TG 18:0_33:1

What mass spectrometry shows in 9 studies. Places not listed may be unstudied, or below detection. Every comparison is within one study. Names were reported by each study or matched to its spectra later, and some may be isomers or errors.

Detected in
blood plasma (Homo sapiens): 3 studies
blood serum (Homo sapiens): 1 study
umbilical cord blood plasma (Homo sapiens): 1 study
MCF-7 cells (Homo sapiens): 1 study
T-47D cells (Homo sapiens): 1 study
A549 cells (Homo sapiens): 1 study
bone marrow-derived macrophages (Mus musculus): 1 study
liver (Mus musculus): 1 study

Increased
acetylated LDL preload vs untreated, in bone marrow-derived macrophages from male C57BL/6J mice: 6.4-fold (n=4)
TLR2 ligand (48 h) vs untreated, in bone marrow-derived macrophages from male C57BL/6J mice: 2.9-fold (n=4)
TLR3 ligand (48 h) vs untreated, in bone marrow-derived macrophages from male C57BL/6J mice: 24-fold (n=4)
TLR4 ligand (48 h) vs untreated, in bone marrow-derived macrophages from male C57BL/6J mice: 43-fold (n=4); this study has 5 more such comparisons
TLR3 ligand (24 h) vs untreated, in bone marrow-derived macrophages differentiated in culture from C57BL/6J mice: 2.2-fold (n=4)
TLR4 ligand (24 h) vs untreated, in bone marrow-derived macrophages differentiated in culture from C57BL/6J mice: 2.5-fold (n=4)
TLR2 ligand (48 h) vs untreated, in bone marrow-derived macrophages differentiated in culture from C57BL/6J mice: 5-fold (n=4)
TLR3 ligand (48 h) vs untreated, in bone marrow-derived macrophages differentiated in culture from C57BL/6J mice: 11-fold (n=4); this study has 3 more such comparisons
TLR2 ligand (48 h) vs untreated, wild type, in bone marrow-derived macrophages from C57BL/6J mice: 7.8-fold (n=4)
TLR3 ligand (48 h) vs untreated, wild type, in bone marrow-derived macrophages from C57BL/6J mice: 13-fold (n=3)
TLR4 ligand (48 h) vs untreated, wild type, in bone marrow-derived macrophages from C57BL/6J mice: 29-fold (n=4)
TLR2 ligand (48 h) vs untreated, TRIF knockout, in bone marrow-derived macrophages from C57BL/6J mice: 6.2-fold (n=4); this study has 2 more such comparisons
TLR2 ligand (48 h) vs untreated, in bone marrow-derived macrophages from C57BL/6J mice: 6.9-fold (n=4)
TLR3 ligand (48 h) vs untreated, in bone marrow-derived macrophages from C57BL/6J mice: 28-fold (n=4)
TLR4 ligand (48 h) vs untreated, in bone marrow-derived macrophages from C57BL/6J mice: 27-fold (n=4)
TLR7 ligand (48 h) vs untreated, in bone marrow-derived macrophages from C57BL/6J mice: 36-fold (n=4); this study has 2 more such comparisons
interferon-beta vs untreated, in bone marrow-derived macrophages from C57BL/6J mice, wild-type: 2.4-fold (n=4)
interferon-gamma vs untreated, in bone marrow-derived macrophages from C57BL/6J mice, wild-type: 3.3-fold (n=4)
TLR3 ligand vs untreated, in bone marrow-derived macrophages from C57BL/6J mice, wild-type: 12-fold (n=4)
TLR4 ligand vs untreated, in bone marrow-derived macrophages from C57BL/6J mice, wild-type: 21-fold (n=4); this study has 4 more such comparisons
chronic 10% CCl4 vs olive oil control, in liver of adult male mice: 1.9-fold (n=6)
giredestrant (1 nM, 7 days) vs DMSO, in human MCF-7 breast cancer cells: 2.5-fold (n=4)
palbociclib (200 nM, 7 days) vs DMSO, in human MCF-7 breast cancer cells: 1.9-fold (n=4)
giredestrant plus palbociclib (7 days) vs DMSO, in human MCF-7 breast cancer cells: 5.1-fold (n=4)

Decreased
doxycycline vs no doxycycline, luciferase construct, in human A549 lung cancer cells with doxycycline-inducible NRF2 shRNA and rescue construct: 1.7-fold (n=4)